# CDC26 Cell division cycle 26 in Chlorocebus sabaeus

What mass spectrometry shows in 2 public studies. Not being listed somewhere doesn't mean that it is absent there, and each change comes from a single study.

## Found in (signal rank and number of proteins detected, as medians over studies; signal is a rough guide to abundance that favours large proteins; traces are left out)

Vero E6 cells (Chlorocebus sabaeus with Severe acute respiratory syndrome coronavirus 2); no. 2900 of 6100 (1 study)
Vero E6 cells; no. 3000 of 6100 (1 study)
COS-7 cells; no. 5200 of 7900 (1 study)